# Whole-cell proteome of wild-type human HAP1 cells [1-305 of 4888]

HAP1 is a near-haploid human cell line derived from the chronic myeloid leukaemia line KBM-7, and is widely used for gene knockout studies. These wild-type cells are the parental line for a panel of clones, each lacking one component of the HLA class I antigen processing and presentation machinery. Whole cells were lysed in urea, digested with trypsin, and the proteins were measured by label-free shotgun mass spectrometry.

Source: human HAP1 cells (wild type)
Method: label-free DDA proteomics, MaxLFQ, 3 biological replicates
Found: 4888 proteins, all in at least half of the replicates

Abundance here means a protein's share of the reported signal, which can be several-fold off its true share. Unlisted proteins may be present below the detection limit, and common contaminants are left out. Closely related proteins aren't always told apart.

| rank | symbol | accession | amount (%) |
| --- | --- | --- | --- |
| 1 | H2BC12 | O60814 | 4.4 |
| 2 | H2AZ1 | P0C0S5 | 3.1 |
| 3 | ACTB | P60709 | 2.2 |
| 4 | H2AC20 | Q16777 | 1.6 |
| 5 | EEF1A1 | P68104 | 1.2 |
| 6 | TUBA1C | Q9BQE3 | 1 |
| 7 | H2AX | P16104 | 1 |
| 8 | HSP90AB1 | P08238 | 0.96 |
| 9 | LDHA | P00338 | 0.77 |
| 10 | TUBB | P07437 | 0.74 |
| 11 | YWHAE | P62258 | 0.7 |
| 12 | H4C1 | P62805 | 0.69 |
| 13 | HNRNPA2B1 | P22626 | 0.69 |
| 14 | HSPA8 | P11142 | 0.67 |
| 15 | HNRNPC | P07910 | 0.67 |
| 16 | NPM1 | P06748 | 0.61 |
| 17 | HSP90AA1 | P07900 | 0.59 |
| 18 | ENO1 | P06733 | 0.57 |
| 19 | PTMA | P06454 | 0.56 |
| 20 | H3C1 | P68431 | 0.55 |
| 21 | GAPDH | P04406 | 0.55 |
| 22 | TMSB4X | P62328 | 0.54 |
| 23 | PRDX1 | Q06830 | 0.51 |
| 24 | PKM | P14618 | 0.5 |
| 25 | RPS27A | P62979 | 0.48 |
| 26 | PPIA | P62937 | 0.45 |
| 27 | LDHB | P07195 | 0.44 |
| 28 | YWHAZ | P63104 | 0.43 |
| 29 | YWHAG | P61981 | 0.42 |
| 30 | HSPD1 | P10809 | 0.42 |
| 31 | EEF1G | P26641 | 0.39 |
| 32 | HSPE1 | P61604 | 0.39 |
| 33 | TUBA4A | P68366 | 0.34 |
| 34 | HNRNPA1 | P09651 | 0.34 |
| 35 | RPLP2 | P05387 | 0.33 |
| 36 | TPI1 | P60174 | 0.32 |
| 37 | ALDOA | P04075 | 0.3 |
| 38 | NCL | P19338 | 0.3 |
| 39 | UBE2V2 | Q15819 | 0.3 |
| 40 | HNRNPK | P61978 | 0.29 |
| 41 | RAN | P62826 | 0.29 |
| 42 | SET | Q01105 | 0.28 |
| 43 | ACTA2 | P62736 | 0.27 |
| 44 | EEF2 | P13639 | 0.27 |
| 45 | HNRNPD | Q14103 | 0.27 |
| 46 | HMGB1 | P09429 | 0.27 |
| 47 | H2BC20P | Q6DN03 | 0.26 |
| 48 | CALM1 | P0DP23 | 0.26 |
| 49 | ANXA2 | P07355 | 0.26 |
| 50 | H1-2 | P16403 | 0.25 |
| 51 | PGK1 | P00558 | 0.25 |
| 52 | PFN1 | P07737 | 0.25 |
| 53 | RPL13 | P26373 | 0.23 |
| 54 | CFL1 | P23528 | 0.23 |
| 55 | NME2 | P22392 | 0.23 |
| 56 | HSPA5 | P11021 | 0.22 |
| 57 | EIF5A | P63241 | 0.22 |
| 58 | GSTP1 | P09211 | 0.21 |
| 59 | RPL6 | Q02878 | 0.21 |
| 60 | EIF4A1 | P60842 | 0.21 |
| 61 | ANP32A | P39687 | 0.2 |
| 62 | RPS3 | P23396 | 0.2 |
| 63 | MIF | P14174 | 0.2 |
| 64 | YBX1 | P67809 | 0.2 |
| 65 | TKT | P29401 | 0.2 |
| 66 | UCHL1 | P09936 | 0.19 |
| 67 | RPL5 | P46777 | 0.19 |
| 68 | HNRNPA3 | P51991 | 0.19 |
| 69 | STMN1 | P16949 | 0.19 |
| 70 | RPS25 | P62851 | 0.19 |
| 71 | HNRNPH1 | P31943 | 0.19 |
| 72 | RPL15 | P61313 | 0.19 |
| 73 | TPM4 | P67936 | 0.18 |
| 74 | PRDX2 | P32119 | 0.18 |
| 75 | MTHFD1 | P11586 | 0.18 |
| 76 | VIM | P08670 | 0.18 |
| 77 | MDH2 | P40926 | 0.17 |
| 78 | RPL18 | Q07020 | 0.17 |
| 79 | RPS2 | P15880 | 0.17 |
| 80 | HNRNPU | Q00839 | 0.17 |
| 81 | RPL7 | P18124 | 0.17 |
| 82 | HSPB1 | P04792 | 0.17 |
| 83 | YWHAQ | P27348 | 0.16 |
| 84 | RPSA | P08865 | 0.16 |
| 85 | HMGB2 | P26583 | 0.16 |
| 86 | PPIB | P23284 | 0.16 |
| 87 | TXN | P10599 | 0.16 |
| 88 | GPI | P06744 | 0.16 |
| 89 | RPL4 | P36578 | 0.16 |
| 90 | PCBP1 | Q15365 | 0.16 |
| 91 | NONO | Q15233 | 0.16 |
| 92 | RPL32 | P62910 | 0.16 |
| 93 | RPL8 | P62917 | 0.16 |
| 94 | TMSB10 | P63313 | 0.16 |
| 95 | RPL31 | P62899 | 0.16 |
| 96 | RPS3A | P61247 | 0.15 |
| 97 | RPL3 | P39023 | 0.15 |
| 98 | RPS8 | P62241 | 0.15 |
| 99 | FAU | P62861 | 0.15 |
| 100 | RPS26 | P62854 | 0.15 |
| 101 | PTMS | P20962 | 0.15 |
| 102 | RPS4X | P62701 | 0.15 |
| 103 | SNRPD2 | P62316 | 0.15 |
| 104 | RPL19 | P84098 | 0.15 |
| 105 | RPL18A | Q02543 | 0.15 |
| 106 | ATP5F1B | P06576 | 0.14 |
| 107 | ETFA | P13804 | 0.14 |
| 108 | PTGES3 | Q15185 | 0.14 |
| 109 | RPS20 | P60866 | 0.14 |
| 110 | C1QBP | Q07021 | 0.14 |
| 111 | RPL35 | P42766 | 0.14 |
| 112 | RPL13A | P40429 | 0.14 |
| 113 | RPL12 | P30050 | 0.14 |
| 114 | COQ7 | Q99807 | 0.13 |
| 115 | SUMO2 | P61956 | 0.13 |
| 116 | RPL21 | P46778 | 0.13 |
| 117 | FUS | P35637 | 0.13 |
| 118 | ERH | P84090 | 0.13 |
| 119 | RPLP1 | P05386 | 0.13 |
| 120 | RPS28 | P62857 | 0.13 |
| 121 | HSP90B1 | P14625 | 0.13 |
| 122 | RPL10 | P27635 | 0.13 |
| 123 | RPL10A | P62906 | 0.13 |
| 124 | RPL17 | P18621 | 0.13 |
| 125 | HSP90AB4P | Q58FF6 | 0.13 |
| 126 | RPL27 | P61353 | 0.13 |
| 127 | RPS15 | P62841 | 0.13 |
| 128 | CALR | P27797 | 0.13 |
| 129 | DDX39B | Q13838 | 0.13 |
| 130 | RACK1 | P63244 | 0.13 |
| 131 | CCT8 | P50990 | 0.13 |
| 132 | XRCC5 | P13010 | 0.13 |
| 133 | RPS13 | P62277 | 0.13 |
| 134 | RPS9 | P46781 | 0.13 |
| 135 | RPS7 | P62081 | 0.12 |
| 136 | PEBP1 | P30086 | 0.12 |
| 137 | MT2A | P02795 | 0.12 |
| 138 | HSPA1A | P0DMV8 | 0.12 |
| 139 | ATP5F1A | P25705 | 0.12 |
| 140 | RPL28 | P46779 | 0.12 |
| 141 | EEF1D | P29692 | 0.12 |
| 142 | SNRPD1 | P62314 | 0.12 |
| 143 | RPL7A | P62424 | 0.12 |
| 144 | HSPA9 | P38646 | 0.12 |
| 145 | RPS12 | P25398 | 0.12 |
| 146 | SOD1 | P00441 | 0.12 |
| 147 | HNRNPL | P14866 | 0.11 |
| 148 | RANBP1 | P43487 | 0.11 |
| 149 | NME1 | P15531 | 0.11 |
| 150 | CCT4 | P50991 | 0.11 |
| 151 | ILF2 | Q12905 | 0.11 |
| 152 | RBMX | P38159 | 0.11 |
| 153 | PCBP2 | Q15366 | 0.11 |
| 154 | NACA | E9PAV3 | 0.11 |
| 155 | FLNA | P21333 | 0.11 |
| 156 | RPL27A | P46776 | 0.11 |
| 157 | PA2G4 | Q9UQ80 | 0.11 |
| 158 | RPS6 | P62753 | 0.11 |
| 159 | EZR | P15311 | 0.11 |
| 160 | TCP1 | P17987 | 0.11 |
| 161 | LMNB1 | P20700 | 0.11 |
| 162 | RPS18 | P62269 | 0.11 |
| 163 | RPL23A | P62750 | 0.11 |
| 164 | CLTC | Q00610 | 0.11 |
| 165 | HNRNPM | P52272 | 0.11 |
| 166 | RPL26 | P61254 | 0.11 |
| 167 | YWHAB | P31946 | 0.1 |
| 168 | GDI2 | P50395 | 0.1 |
| 169 | CCT3 | P49368 | 0.1 |
| 170 | PABPC1 | P11940 | 0.1 |
| 171 | CCT6A | P40227 | 0.1 |
| 172 | EEF1B2 | P24534 | 0.1 |
| 173 | FBXL12 | Q9NXK8 | 0.1 |
| 174 | CKB | P12277 | 0.1 |
| 175 | ILF3 | Q12906 | 0.1 |
| 176 | CCT7 | Q99832 | 0.1 |
| 177 | SRSF1 | Q07955 | 0.1 |
| 178 | RPLP0 | P05388 | 0.1 |
| 179 | RPL36 | Q9Y3U8 | 0.1 |
| 180 | SRSF2 | Q01130 | 0.1 |
| 181 | RPS11 | P62280 | 0.099 |
| 182 | RPS10 | P46783 | 0.099 |
| 183 | FUBP1 | Q96AE4 | 0.099 |
| 184 | ARHGDIA | P52565 | 0.099 |
| 185 | NPEPPS | P55786 | 0.099 |
| 186 | STIP1 | P31948 | 0.098 |
| 187 | CAD | P27708 | 0.098 |
| 188 | RPS16 | P62249 | 0.098 |
| 189 | SHROOM3 | Q8TF72 | 0.098 |
| 190 | PRDX6 | P30041 | 0.098 |
| 191 | HMGA1 | P17096 | 0.097 |
| 192 | PPP1R12A | O14974 | 0.097 |
| 193 | PAICS | P22234 | 0.097 |
| 194 | NAP1L1 | P55209 | 0.096 |
| 195 | PDIA3 | P30101 | 0.096 |
| 196 | SERBP1 | Q8NC51 | 0.096 |
| 197 | RPL34 | P49207 | 0.095 |
| 198 | KHSRP | Q92945 | 0.095 |
| 199 | HMGN2 | P05204 | 0.095 |
| 200 | RPS14 | P62263 | 0.095 |
| 201 | RPL36A | P83881 | 0.095 |
| 202 | AHCY | P23526 | 0.094 |
| 203 | RPL29 | P47914 | 0.094 |
| 204 | PGAM1 | P18669 | 0.094 |
| 205 | FKBP4 | Q02790 | 0.093 |
| 206 | MYL6 | P60660 | 0.092 |
| 207 | CYCS | P99999 | 0.091 |
| 208 | ARF1 | P84077 | 0.091 |
| 209 | RPS27L | Q71UM5 | 0.091 |
| 210 | TBCA | O75347 | 0.091 |
| 211 | PARK7 | Q99497 | 0.09 |
| 212 | FASN | P49327 | 0.09 |
| 213 | CCT2 | P78371 | 0.089 |
| 214 | RBBP7 | Q16576 | 0.089 |
| 215 | UBA1 | P22314 | 0.089 |
| 216 | SNRPGP15 | A8MWD9 | 0.087 |
| 217 | DHX9 | Q08211 | 0.087 |
| 218 | TRIM28 | Q13263 | 0.087 |
| 219 | SFPQ | P23246 | 0.086 |
| 220 | RPS23 | P62266 | 0.086 |
| 221 | TUBB3 | Q13509 | 0.086 |
| 222 | CCT5 | P48643 | 0.086 |
| 223 | RPL30 | P62888 | 0.085 |
| 224 | SRSF3 | P84103 | 0.084 |
| 225 | H2AC21 | Q8IUE6 | 0.084 |
| 226 | DPYSL2 | Q16555 | 0.082 |
| 227 | RPS5 | P46782 | 0.082 |
| 228 | PSMA5 | P28066 | 0.082 |
| 229 | PSAT1 | Q9Y617 | 0.082 |
| 230 | WDR11 | Q9BZH6 | 0.082 |
| 231 | PTBP1 | P26599 | 0.081 |
| 232 | MARCKS | P29966 | 0.081 |
| 233 | SYNCRIP | O60506 | 0.08 |
| 234 | ANXA5 | P08758 | 0.08 |
| 235 | RPS19 | P39019 | 0.079 |
| 236 | PSMA7 | O14818 | 0.079 |
| 237 | KPNB1 | Q14974 | 0.079 |
| 238 | SSB | P05455 | 0.078 |
| 239 | PRMT1 | Q99873 | 0.078 |
| 240 | SRSF7 | Q16629 | 0.078 |
| 241 | ST13 | P50502 | 0.078 |
| 242 | ALYREF | Q86V81 | 0.077 |
| 243 | RPS15A | P62244 | 0.077 |
| 244 | CS | O75390 | 0.077 |
| 245 | NASP | P49321 | 0.076 |
| 246 | PPP2R1A | P30153 | 0.076 |
| 247 | ZRSR2 | Q15696 | 0.076 |
| 248 | DYNLL1 | P63167 | 0.075 |
| 249 | TUBB4A | P04350 | 0.075 |
| 250 | TPT1 | P13693 | 0.075 |
| 251 | RPL35A | P18077 | 0.075 |
| 252 | BTF3 | P20290 | 0.075 |
| 253 | SNRPD3 | P62318 | 0.074 |
| 254 | RPL23 | P62829 | 0.073 |
| 255 | SF3B3 | Q15393 | 0.073 |
| 256 | TUBB4B | P68371 | 0.072 |
| 257 | PHGDH | O43175 | 0.072 |
| 258 | G3BP1 | Q13283 | 0.071 |
| 259 | RPL11 | P62913 | 0.07 |
| 260 | SRSF6 | Q13247 | 0.07 |
| 261 | FLNB | O75369 | 0.069 |
| 262 | UBE2N | P61088 | 0.069 |
| 263 | CBX3 | Q13185 | 0.068 |
| 264 | HNRNPDL | O14979 | 0.067 |
| 265 | RPS27 | P42677 | 0.067 |
| 266 | GLO1 | Q04760 | 0.067 |
| 267 | IPO5 | O00410 | 0.067 |
| 268 | CACYBP | Q9HB71 | 0.067 |
| 269 | RAD23B | P54727 | 0.066 |
| 270 | RPL37A | P61513 | 0.066 |
| 271 | RPL9 | P32969 | 0.065 |
| 272 | TALDO1 | P37837 | 0.065 |
| 273 | RPL39 | P62891 | 0.064 |
| 274 | RBBP4 | Q09028 | 0.064 |
| 275 | CSE1L | P55060 | 0.064 |
| 276 | RCC2 | Q9P258 | 0.064 |
| 277 | HSPA4L | O95757 | 0.064 |
| 278 | TLN2 | Q9Y4G6 | 0.063 |
| 279 | RPL38 | P63173 | 0.063 |
| 280 | PRDX3 | P30048 | 0.063 |
| 281 | RPS17 | P08708 | 0.063 |
| 282 | H2BC26 | Q8N257 | 0.062 |
| 283 | HNRNPF | P52597 | 0.062 |
| 284 | GARS1 | P41250 | 0.062 |
| 285 | FABP5 | Q01469 | 0.062 |
| 286 | SRP14 | P37108 | 0.061 |
| 287 | PGAM5 | Q96HS1 | 0.061 |
| 288 | MATR3 | P43243 | 0.061 |
| 289 | RPL22 | P35268 | 0.06 |
| 290 | SKP1 | P63208 | 0.06 |
| 291 | TPM3 | P06753 | 0.06 |
| 292 | P4HB | P07237 | 0.059 |
| 293 | RPL24 | P83731 | 0.059 |
| 294 | PSMA1 | P25786 | 0.059 |
| 295 | ATP5F1D | P30049 | 0.058 |
| 296 | PNN | Q9H307 | 0.058 |
| 297 | VCP | P55072 | 0.058 |
| 298 | AHNAK | Q09666 | 0.058 |
| 299 | S100A10 | P60903 | 0.058 |
| 300 | UBE2L3 | P68036 | 0.057 |
| 301 | FSCN1 | Q16658 | 0.057 |
| 302 | SNRPA | P09012 | 0.056 |
| 303 | FBL | P22087 | 0.056 |
| 304 | PSMA4 | P25789 | 0.056 |
| 305 | SUMO1 | P63165 | 0.056 |

Histones, cytoskeletal actin and tubulin, translation elongation factors, chaperones such as HSP90 and HSC70, and glycolytic enzymes (LDHA, ENO1, GAPDH, PKM, TPI1, ALDOA) lead the list, as expected for a fast-growing cultured cell line. The smooth muscle actin ACTA2 probably reflects peptides it shares with the cytoplasmic actins rather than true smooth muscle actin expression.